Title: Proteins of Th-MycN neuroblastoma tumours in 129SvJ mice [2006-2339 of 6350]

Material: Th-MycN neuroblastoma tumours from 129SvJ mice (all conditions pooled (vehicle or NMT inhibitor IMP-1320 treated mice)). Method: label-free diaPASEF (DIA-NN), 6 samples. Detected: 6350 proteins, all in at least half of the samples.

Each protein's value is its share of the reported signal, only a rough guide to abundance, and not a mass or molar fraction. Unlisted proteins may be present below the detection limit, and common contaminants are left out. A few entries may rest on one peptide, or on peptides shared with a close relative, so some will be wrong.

Serine/threonine-protein phosphatase 4 regulatory subunit 3A (Ppp4r3a): 51 ppm; Phosphatidylinositol-binding clathrin assembly protein (Picalm): 51 ppm; Mitochondrial 2-oxoglutarate/malate carrier protein (Slc25a11): 51 ppm; U4/U6 small nuclear ribonucleoprotein Prp31 (Prpf31): 51 ppm; Ribosyldihydronicotinamide dehydrogenase [quinone] (Nqo2): 51 ppm; Ribonuclease P protein subunit p25 (Rpp25): 51 ppm; Histone-arginine methyltransferase CARM1 (Carm1): 51 ppm; Recombining binding protein suppressor of hairless (Rbpj): 51 ppm; DNA topoisomerase 2-alpha (Top2a): 51 ppm; Spliceosome-associated protein CWC27 homolog (Cwc27): 51 ppm; Casein kinase I isoform alpha (Csnk1a1): 51 ppm; tRNA (guanine(26)-N(2))-dimethyltransferase (Trmt1): 51 ppm; Coatomer subunit epsilon (Cope): 51 ppm; Biogenesis of lysosome-related organelles complex 1 subunit 2 (Bloc1s2): 51 ppm; Serine/threonine-protein kinase PAK 3 (Pak3): 50 ppm; Carnitine O-acetyltransferase (Crat): 50 ppm; MICOS complex subunit Mic60 (Immt): 50 ppm.
Ig kappa chain V-II region 26-10 (P01631): 50 ppm; Vasodilator-stimulated phosphoprotein (Vasp): 50 ppm; Coiled-coil domain-containing protein 6 (Ccdc6): 50 ppm; Ubiquitin carboxyl-terminal hydrolase 10 (Usp10): 50 ppm; UPF0696 protein C11orf68 homolog (Bles03): 50 ppm; Programmed cell death protein 10 (Pdcd10): 50 ppm; Myosin light chain 3 (Myl3): 50 ppm; Dehydrogenase/reductase SDR family member 4 (Dhrs4): 50 ppm; Deubiquitinase OTUD6B (Otud6b): 50 ppm; Ubiquitin-like modifier-activating enzyme ATG7 (Atg7): 50 ppm; NAD-dependent protein deacylase sirtuin-5, mitochondrial (Sirt5): 50 ppm; Ribose-phosphate pyrophosphokinase 2 (Prps2): 50 ppm; Epidermal growth factor receptor substrate 15 (Eps15): 50 ppm; Collagen alpha-2(I) chain (Col1a2): 50 ppm; Ras-related GTP-binding protein A (Rraga): 50 ppm; Aldehyde dehydrogenase X, mitochondrial (Aldh1b1): 50 ppm; AP-1 complex subunit gamma-1 (Ap1g1): 50 ppm.
U5 small nuclear ribonucleoprotein 40 kDa protein (Snrnp40): 50 ppm; Lysosome-associated membrane glycoprotein 2 (Lamp2): 50 ppm; Macrophage mannose receptor 1 (Mrc1): 50 ppm; THO complex subunit 3 (Thoc3): 50 ppm; Mitogen-activated protein kinase 11 (Mapk11): 50 ppm; Pyruvate kinase PKLR (Pklr): 50 ppm; Enoyl-CoA delta isomerase 2 (Eci2): 50 ppm; Large ribosomal subunit protein mL37 (Mrpl37): 50 ppm; CGG triplet repeat-binding protein 1 (Cggbp1): 50 ppm; Vinexin (Sorbs3): 49 ppm; Leukocyte elastase inhibitor A (Serpinb1a): 49 ppm; Microtubule-associated protein tau (Mapt): 49 ppm; Phosphatidylinositol 5-phosphate 4-kinase type-2 alpha (Pip4k2a): 49 ppm; Ubiquitin-conjugating enzyme E2 R2 (Ube2r2): 49 ppm; Protein canopy homolog 4 (Cnpy4): 49 ppm; Catechol O-methyltransferase (Comt): 49 ppm; Ragulator complex protein LAMTOR4 (Lamtor4): 49 ppm.
Large ribosomal subunit protein bL28m (Mrpl28): 49 ppm; Calponin-1 (Cnn1): 49 ppm; Cytochrome b (Mt-Cyb): 49 ppm; BH3-interacting domain death agonist (Bid): 49 ppm; Endoplasmic reticulum aminopeptidase 1 (Erap1): 49 ppm; Prolyl 4-hydroxylase subunit alpha-2 (P4ha2): 49 ppm; Large ribosomal subunit protein mL44 (Mrpl44): 49 ppm; Retinol-binding protein 4 (Rbp4): 49 ppm; Collagen alpha-1(XVIII) chain (Col18a1): 49 ppm; Nuclear receptor coactivator 5 (Ncoa5): 49 ppm; Adenylate kinase isoenzyme 6 (Ak6): 49 ppm; Peptidyl-prolyl cis-trans isomerase FKBP5 (Fkbp5): 49 ppm; Calcineurin subunit B type 1 (Ppp3r1): 49 ppm; Myosin light chain kinase, smooth muscle (Mylk): 49 ppm; Protein LYRIC (Mtdh): 49 ppm; 5'-deoxynucleotidase HDDC2 (Hddc2): 49 ppm; Periodic tryptophan protein 1 homolog (Pwp1): 49 ppm.
Copper chaperone for superoxide dismutase (Ccs): 49 ppm; Complement component C8 beta chain (C8b): 49 ppm; Ethanolamine-phosphate cytidylyltransferase (Pcyt2): 48 ppm; Polymerase delta-interacting protein 2 (Poldip2): 48 ppm; Allograft inflammatory factor 1 (Aif1): 48 ppm; Ribosome production factor 2 homolog (Rpf2): 48 ppm; Ran guanine nucleotide release factor (Rangrf): 48 ppm; Armadillo repeat-containing protein 1 (Armc1): 48 ppm; Protein phosphatase 1 regulatory subunit 12C (Ppp1r12c): 48 ppm; Fatty acid-binding protein, brain (Fabp7): 48 ppm; Lysophosphatidic acid phosphatase type 6 (Acp6): 48 ppm; NADP-dependent malic enzyme (Me1): 48 ppm; NADH dehydrogenase [ubiquinone] 1 alpha subcomplex subunit 11 (Ndufa11): 48 ppm; KH domain-containing RNA-binding protein QKI (Qki): 48 ppm; COP9 signalosome complex subunit 1 (Gps1): 48 ppm; Periostin (Postn): 48 ppm; DDB1- and CUL4-associated factor 7 (Dcaf7): 48 ppm.
Angiotensinogen (Agt): 48 ppm; cAMP-dependent protein kinase type II-alpha regulatory subunit (Prkar2a): 48 ppm; EH domain-containing protein 4 (Ehd4): 48 ppm; Protein Wiz (Wiz): 48 ppm; Gamma-synuclein (Sncg): 48 ppm; V-type proton ATPase subunit d 1 (Atp6v0d1): 48 ppm; Ubiquitin-like protein 7 (Ubl7): 48 ppm; Microtubule-associated protein 6 (Map6): 48 ppm; Putative E3 ubiquitin-protein ligase UBR7 (Ubr7): 47 ppm; Tether containing UBX domain for GLUT4 (Aspscr1): 47 ppm; REST corepressor 1 (Rcor1): 47 ppm; Acireductone dioxygenase (Adi1): 47 ppm; Bystin (Bysl): 47 ppm; SWI/SNF complex subunit SMARCC2 (Smarcc2): 47 ppm; Cyclin-G-associated kinase (Gak): 47 ppm; Basement membrane-specific heparan sulfate proteoglycan core protein (Hspg2): 47 ppm; Thrombospondin-1 (Thbs1): 47 ppm.
Hydroxymethylglutaryl-CoA lyase, mitochondrial (Hmgcl): 47 ppm; EKC/KEOPS complex subunit Tp53rkb (Tp53rkb): 47 ppm; Disks large homolog 2 (Dlg2): 47 ppm; Thioredoxin, mitochondrial (Txn2): 47 ppm; Plectin (Plec): 47 ppm; Ankyrin repeat domain-containing protein 17 (Ankrd17): 47 ppm; Ras suppressor protein 1 (Rsu1): 47 ppm; Dephospho-CoA kinase domain-containing protein (Dcakd): 47 ppm; Kinesin-like protein KIFC1 (Kifc1): 47 ppm; Constitutive coactivator of PPAR-gamma-like protein 1 (FAM120A): 47 ppm; Isoamyl acetate-hydrolyzing esterase 1 homolog (Iah1): 47 ppm; Ubiquitin-like domain-containing CTD phosphatase 1 (Ublcp1): 47 ppm; TATA box-binding protein-like 1 (Tbpl1): 47 ppm; ERO1-like protein alpha (Ero1a): 47 ppm; Probable ATP-dependent RNA helicase DDX46 (Ddx46): 47 ppm; Importin-5 (Ipo5): 47 ppm; RNA polymerase II subunit A C-terminal domain phosphatase (Ctdp1): 46 ppm.
Charged multivesicular body protein 1a (Chmp1a): 46 ppm; Molybdopterin synthase sulfur carrier subunit (Mocs2): 46 ppm; ATP-dependent RNA helicase DDX19A (Ddx19a): 46 ppm; NADH dehydrogenase [ubiquinone] 1 subunit C2 (Ndufc2): 46 ppm; Protein unc-119 homolog A (Unc119): 46 ppm; Cullin-5 (Cul5): 46 ppm; Structural maintenance of chromosomes protein 4 (Smc4): 46 ppm; Intercellular adhesion molecule 1 (Icam1): 46 ppm; SAFB-like transcription modulator (Sltm): 46 ppm; Acyl-coenzyme A thioesterase 9, mitochondrial (Acot9): 46 ppm; ERI1 exoribonuclease 3 (Eri3): 46 ppm; Mitochondrial import receptor subunit TOM70 (Tomm70): 46 ppm; Protein O-glucosyltransferase 3 (Poglut3): 46 ppm; Calcium/calmodulin-dependent protein kinase type 1D (Camk1d): 46 ppm; Electron transfer flavoprotein-ubiquinone oxidoreductase, mitochondrial (Etfdh): 46 ppm; N-acyl-aromatic-L-amino acid amidohydrolase (carboxylate-forming) (Acy3): 46 ppm; Large ribosomal subunit protein uL2m (Mrpl2): 46 ppm.
Migration and invasion enhancer 1 (Mien1): 46 ppm; Ubiquitin-like-conjugating enzyme ATG3 (Atg3): 46 ppm; Nucleobindin-2 (Nucb2): 46 ppm; High mobility group protein HMG-I/HMG-Y (Hmga1): 46 ppm; Histone chaperone ASF1A (Asf1a): 46 ppm; Caveolae-associated protein 2 (Cavin2): 46 ppm; Vesicular integral-membrane protein VIP36 (Lman2): 46 ppm; Nucleolar protein 56 (Nop56): 46 ppm; Protein Red (Ik): 46 ppm; Carnosine N-methyltransferase (Carnmt1): 46 ppm; Deoxyhypusine synthase (Dhps): 46 ppm; Cilia- and flagella-associated protein 20 (Cfap20): 45 ppm; Immunoglobulin superfamily member 8 (Igsf8): 45 ppm; tRNA (34-2'-O)-methyltransferase regulator WDR6 (Wdr6): 45 ppm; Immunoglobulin J chain (Jchain): 45 ppm; Lysosomal phospholipase A and acyltransferase (Pla2g15): 45 ppm; Collagen alpha-1(IV) chain (Col4a1): 45 ppm.
Uridine 5'-monophosphate synthase (Umps): 45 ppm; Protein LSM14 homolog B (Lsm14b): 45 ppm; Complement component C9 (C9): 45 ppm; Gamma-adducin (Add3): 45 ppm; Glycerol-3-phosphate dehydrogenase 1-like protein (Gpd1l): 45 ppm; Dolichyl-diphosphooligosaccharide--protein glycosyltransferase subunit DAD1 (Dad1): 45 ppm; Protein transport protein Sec23B (Sec23b): 45 ppm; SRA stem-loop-interacting RNA-binding protein, mitochondrial (Slirp): 45 ppm; Aldose reductase-related protein 2 (Akr1b8): 45 ppm; Calcium homeostasis endoplasmic reticulum protein (Cherp): 45 ppm; Protein ZNRD2 (Znrd2): 44 ppm; Protein farnesyltransferase subunit beta (Fntb): 44 ppm; TGF-beta-activated kinase 1 and MAP3K7-binding protein 1 (Tab1): 44 ppm; Methionine synthase (Mtr): 44 ppm; PSME3-interacting protein (Psme3ip1): 44 ppm; Nucleoplasmin-3 (Npm3): 44 ppm; Large ribosomal subunit protein mL45 (Mrpl45): 44 ppm.
RNA-binding protein 25 (Rbm25): 44 ppm; Zinc finger C2HC domain-containing protein 1A (Zc2hc1a): 44 ppm; Mitochondrial import receptor subunit TOM34 (Tomm34): 44 ppm; ADP-ribosylation factor GTPase-activating protein 2 (Arfgap2): 44 ppm; Thymosin beta-4 (Tmsb4x): 44 ppm; Insulin-like growth factor-binding protein 7 (Igfbp7): 44 ppm; Ras-related protein Ral-A (Rala): 44 ppm; Ras-related protein Rab-6B (Rab6b): 44 ppm; Eukaryotic translation initiation factor 5B (Eif5b): 44 ppm; Ras-related protein Rab-9A (Rab9a): 44 ppm; DNA-directed RNA polymerases I and III subunit RPAC2 (Polr1d): 44 ppm; U6 snRNA-associated Sm-like protein LSm1 (Lsm1): 44 ppm; Coatomer subunit beta (Copb1): 44 ppm; N(6)-adenosine-methyltransferase catalytic subunit METTL3 (Mettl3): 44 ppm; Kinesin-like protein KIF2C (Kif2c): 44 ppm; Pigment epithelium-derived factor (Serpinf1): 44 ppm; Dynactin subunit 5 (Dctn5): 44 ppm.
POU domain, class 2, transcription factor 1 (Pou2f1): 44 ppm; UBX domain-containing protein 7 (Ubxn7): 44 ppm; Peptidyl-prolyl cis-trans isomerase FKBP9 (Fkbp9): 44 ppm; ELKS/Rab6-interacting/CAST family member 1 (Erc1): 44 ppm; Transcriptional repressor p66 alpha (Gatad2a): 44 ppm; N-acylglucosamine 2-epimerase (Renbp): 44 ppm; Enoyl-[acyl-carrier-protein] reductase, mitochondrial (Mecr): 44 ppm; Mitochondrial import inner membrane translocase subunit Tim10 (Timm10): 44 ppm; Nuclear RNA export factor 1 (Nxf1): 43 ppm; DNA polymerase epsilon subunit 4 (Pole4): 43 ppm; La-related protein 4B (Larp4b): 43 ppm; Ubiquitin carboxyl-terminal hydrolase 8 (Usp8): 43 ppm; NAD kinase (Nadk): 43 ppm; Zinc finger protein ubi-d4 (Dpf2): 43 ppm; Exosome complex component RRP46 (Exosc5): 43 ppm; Quinone oxidoreductase (Cryz): 43 ppm; DNA-directed RNA polymerase II subunit RPB11 (Polr2j): 43 ppm.
Transmembrane emp24 domain-containing protein 9 (Tmed9): 43 ppm; Endoribonuclease LACTB2 (Lactb2): 43 ppm; Tyrosine-protein phosphatase non-receptor type 1 (Ptpn1): 43 ppm; Trafficking protein particle complex subunit 3 (Trappc3): 43 ppm; Histone PARylation factor 1 (Hpf1): 43 ppm; Glycerophosphocholine phosphodiesterase GPCPD1 (Gpcpd1): 43 ppm; Isobutyryl-CoA dehydrogenase, mitochondrial (Acad8): 43 ppm; Cadherin-5 (Cdh5): 43 ppm; Eukaryotic translation initiation factor 4E-binding protein 2 (Eif4ebp2): 43 ppm; Large ribosomal subunit protein uL11m (Mrpl11): 43 ppm; Disco-interacting protein 2 homolog B (Dip2b): 43 ppm; Large ribosomal subunit protein mL39 (Mrpl39): 43 ppm; Cysteine sulfinic acid decarboxylase (Csad): 43 ppm; Gamma-soluble NSF attachment protein (Napg): 43 ppm; Opioid growth factor receptor (Ogfr): 43 ppm; SWI/SNF-related matrix-associated actin-dependent regulator of chromatin subfamily A member 5 (Smarca5): 43 ppm; CDKN2AIP N-terminal-like protein (Cdkn2aipnl): 43 ppm.
Microtubule-associated protein 1 light chain 3 alpha (Map1lc3a): 43 ppm; DNA topoisomerase 1 (Top1): 43 ppm; High affinity immunoglobulin epsilon receptor subunit gamma (Fcer1g): 43 ppm; Cleavage and polyadenylation specificity factor subunit 3 (Cpsf3): 43 ppm; Large ribosomal subunit protein uL15m (Mrpl15): 43 ppm; DNA-directed RNA polymerases I, II, and III subunit RPABC5 (Polr2l): 42 ppm; Musculoskeletal embryonic nuclear protein 1 (Mustn1): 42 ppm; Transmembrane 9 superfamily member 4 (Tm9sf4): 42 ppm; Tropomodulin-2 (Tmod2): 42 ppm; Coiled-coil domain-containing protein 9 (Ccdc9): 42 ppm; Nuclear pore complex protein Nup93 (Nup93): 42 ppm; Amine oxidase [copper-containing] 3 (Aoc3): 42 ppm; Abscission/NoCut checkpoint regulator (Zfyve19): 42 ppm; Ras-related protein Rab-5B (Rab5b): 42 ppm; Multifunctional procollagen lysine hydroxylase and glycosyltransferase LH3 (Plod3): 42 ppm; Lysosomal Pro-X carboxypeptidase (Prcp): 42 ppm; NPC intracellular cholesterol transporter 2 (Npc2): 42 ppm.
Pterin-4-alpha-carbinolamine dehydratase (Pcbd1): 42 ppm; DNA polymerase delta catalytic subunit (Pold1): 42 ppm; E3 ubiquitin-protein ligase UHRF1 (Uhrf1): 42 ppm; Protein LTV1 homolog (Ltv1): 42 ppm; Large ribosomal subunit protein bL32m (Mrpl32): 42 ppm; NADH dehydrogenase [ubiquinone] 1 alpha subcomplex subunit 6 (Ndufa6): 42 ppm; LIM and cysteine-rich domains protein 1 (Lmcd1): 42 ppm; Phostensin (Ppp1r18): 42 ppm; Iron-sulfur cluster assembly 2 homolog, mitochondrial (Isca2): 42 ppm; SUZ RNA-binding domain-containing (Szrd1): 42 ppm; Activator of 90 kDa heat shock protein ATPase homolog 1 (Ahsa1): 42 ppm; Ankyrin-1 (Ank1): 42 ppm; DNA primase large subunit (Prim2): 42 ppm; 5'-nucleotidase domain-containing protein 3 (Nt5dc3): 42 ppm; RRP15-like protein (Rrp15): 42 ppm; WD repeat domain phosphoinositide-interacting protein 3 (Wdr45b): 42 ppm; SPRY domain-containing protein 4 (Spryd4): 42 ppm.
UPF0688 protein C1orf174 homolog (Q80WR5): 42 ppm; Alpha-actinin-2 (Actn2): 42 ppm; Stomatin-like protein 2, mitochondrial (Stoml2): 42 ppm; E3 ubiquitin-protein ligase ARIH1 (Arih1): 42 ppm; Serine/threonine-protein kinase MARK2 (Mark2): 42 ppm; Dolichyl-diphosphooligosaccharide--protein glycosyltransferase subunit 2 (Rpn2): 41 ppm; Protein FAM50A (Fam50a): 41 ppm; 2-aminoethanethiol dioxygenase (Ado): 41 ppm; Golgin subfamily A member 2 (Golga2): 41 ppm; Cyclin-dependent kinase inhibitor 1B (Cdkn1b): 41 ppm; Small ribosomal subunit protein uS9m (Mrps9): 41 ppm; AH receptor-interacting protein (Aip): 41 ppm; Ragulator complex protein LAMTOR2 (Lamtor2): 41 ppm; Thymocyte nuclear protein 1 (Thyn1): 41 ppm; CCR4-NOT transcription complex subunit 3 (Cnot3): 41 ppm; Poly [ADP-ribose] polymerase 2 (Parp2): 41 ppm; PDZ and LIM domain protein 4 (Pdlim4): 41 ppm.
Oxygen-dependent coproporphyrinogen-III oxidase, mitochondrial (Cpox): 41 ppm; F-box-like/WD repeat-containing protein TBL1XR1 (Tbl1xr1): 41 ppm; Large ribosomal subunit protein uL1m (Mrpl1): 41 ppm; Peripheral plasma membrane protein CASK (Cask): 41 ppm; Calmodulin-regulated spectrin-associated protein 3 (Camsap3): 41 ppm; Deoxyribonuclease TATDN1 (Tatdn1): 41 ppm; Afadin (Afdn): 41 ppm; RNA-binding protein 4 (Rbm4): 41 ppm; Sorting nexin-18 (Snx18): 41 ppm; Large ribosomal subunit protein mL50 (Mrpl50): 41 ppm; Heat shock 70 kDa protein 1A (Hspa1a): 41 ppm; 1-phosphatidylinositol 4,5-bisphosphate phosphodiesterase gamma-1 (Plcg1): 41 ppm; Sodium/potassium-transporting ATPase subunit alpha-3 (Atp1a3): 41 ppm; Polycomb protein Suz12 (Suz12): 41 ppm; 2-(3-amino-3-carboxypropyl)histidine synthase subunit 2 (Dph2): 41 ppm; Protein FAM107B (Fam107b): 41 ppm; Emerin (Emd): 41 ppm.
NAD kinase 2, mitochondrial (Nadk2): 41 ppm; Rho-associated protein kinase 2 (Rock2): 41 ppm; Electrogenic aspartate/glutamate antiporter SLC25A12, mitochondrial (Slc25a12): 41 ppm; Pre-mRNA-splicing factor SYF2 (Syf2): 41 ppm; Large ribosomal subunit protein mL54 (Mrpl54): 41 ppm; ATP-dependent clpX-like chaperone, mitochondrial (Clpx): 41 ppm; GTP-binding protein 1 (Gtpbp1): 41 ppm; Small ribosomal subunit protein mS35 (Mrps35): 41 ppm; Proline-rich AKT1 substrate 1 (Akt1s1): 41 ppm; Protein angel homolog 2 (Angel2): 41 ppm; YLP motif-containing protein 1 (Ylpm1): 40 ppm; Large ribosomal subunit protein uL18m (Mrpl18): 40 ppm; Cytoplasmic dynein 1 heavy chain 1 (Dync1h1): 40 ppm; Inositol polyphosphate 1-phosphatase (Inpp1): 40 ppm; Tetranectin (Clec3b): 40 ppm; Hyaluronan mediated motility receptor (Hmmr): 40 ppm; DNA-directed RNA polymerase II subunit RPB9 (Polr2i): 40 ppm.
Phosphatidate cytidylyltransferase, mitochondrial (Tamm41): 40 ppm; Large proline-rich protein BAG6 (Bag6): 40 ppm; Transcription elongation factor A protein-like 5 (Tceal5): 40 ppm; Poly(ADP-ribose) glycohydrolase (Parg): 40 ppm; Rho-associated protein kinase 1 (Rock1): 40 ppm; 3-oxoacyl-[acyl-carrier-protein] reductase (Cbr4): 40 ppm; NHL repeat-containing protein 2 (Nhlrc2): 40 ppm; Small kinetochore-associated protein (Knstrn): 40 ppm; DBIRD complex subunit ZNF326 (Znf326): 40 ppm; Kynurenine--oxoglutarate transaminase 1 (Kyat1): 40 ppm; Biorientation of chromosomes in cell division protein 1-like 1 (Bod1l): 40 ppm; Nck-associated protein 1 (Nckap1): 40 ppm; Cytoskeleton-associated protein 5 (Ckap5): 40 ppm; 1-phosphatidylinositol 4,5-bisphosphate phosphodiesterase beta-3 (Plcb3): 40 ppm; Enhancer of mRNA-decapping protein 4 (Edc4): 40 ppm; Syntaxin-6 (Stx6): 40 ppm; tRNA (adenine(58)-N(1))-methyltransferase catalytic subunit TRMT61A (Trmt61a): 40 ppm.
Kinesin-like protein KIF21A (Kif21a): 40 ppm; Arf-GAP with GTPase, ANK repeat and PH domain-containing protein 3 (Agap3): 40 ppm; Ras-related protein Rab-23 (Rab23): 40 ppm; Threonine--tRNA ligase 2, cytoplasmic (Tars3): 40 ppm; Collagen alpha-1(III) chain (Col3a1): 40 ppm; Geranylgeranyl transferase type-2 subunit alpha (Rabggta): 40 ppm; Dipeptidyl peptidase 9 (Dpp9): 40 ppm; GDP-fucose protein O-fucosyltransferase 2 (Pofut2): 40 ppm; Thiopurine S-methyltransferase (Tpmt): 39 ppm; Glycogen phosphorylase, liver form (Pygl): 39 ppm; Acetyl-coenzyme A synthetase 2-like, mitochondrial (Acss1): 39 ppm.